PC 12:0_18:1

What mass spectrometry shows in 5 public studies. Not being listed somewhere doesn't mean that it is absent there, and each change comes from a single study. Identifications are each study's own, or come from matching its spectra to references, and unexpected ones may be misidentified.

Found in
MCF-7 cells (Homo sapiens) | 1 study
T-47D cells (Homo sapiens) | 1 study
A549 cells (Homo sapiens) | 1 study
gastroesophageal junction (Mus musculus) | 1 study
bone marrow-derived macrophages (Mus musculus) | 1 study
white adipose tissue (Myotis lucifugus) | 1 study

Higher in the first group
bone marrow-derived macrophages differentiated in culture from C57BL/6J mice; TLR2 ligand (24 h) vs untreated: 1.8× (n=4)
bone marrow-derived macrophages differentiated in culture from C57BL/6J mice; TLR7 ligand (24 h) vs untreated: 2.4× (n=4)
bone marrow-derived macrophages differentiated in culture from C57BL/6J mice; TLR9 ligand (24 h) vs untreated: 2× (n=4)
bone marrow-derived macrophages differentiated in culture from C57BL/6J mice; TLR2 ligand (48 h) vs untreated: 2.9× (n=4); this study has 2 more such comparisons
bone marrow-derived macrophages from C57BL/6J mice; TLR2 ligand (48 h) vs untreated: 2.2× (n=4)
bone marrow-derived macrophages from C57BL/6J mice; TLR4 ligand (48 h) vs untreated: 1.9× (n=4)
bone marrow-derived macrophages from C57BL/6J mice; TLR7 ligand (48 h) vs untreated: 2.6× (n=4)
bone marrow-derived macrophages from C57BL/6J mice; TLR9 ligand (48 h) vs untreated: 2.3× (n=4)
bone marrow-derived macrophages from C57BL/6J mice; TLR4 ligand (48 h) vs untreated, in MyD88 knockout: 2.1× (n=4)
bone marrow-derived macrophages from C57BL/6J mice, wild-type; TLR4 ligand vs untreated: 2× (n=4)
bone marrow-derived macrophages from C57BL/6J mice, wild-type; TLR4 ligand plus interferon-gamma vs untreated: 2.2× (n=4)
bone marrow-derived macrophages from C57BL/6J mice, IFNAR knockout; interferon-gamma vs untreated, in IFNAR knockout cells: 1.8× (n=4)
bone marrow-derived macrophages from C57BL/6J mice, IFNAR knockout; TLR4 ligand vs untreated, in IFNAR knockout cells: 2× (n=4)
bone marrow-derived macrophages from C57BL/6J mice, IFNAR knockout; TLR4 ligand plus interferon-gamma vs untreated, in IFNAR knockout cells: 1.9× (n=4)
human T-47D breast cancer cells; palbociclib (200 nM, 7 days) vs DMSO: 1.7× (n=4)
human T-47D breast cancer cells; giredestrant plus palbociclib (7 days) vs DMSO: 2.1× (n=4)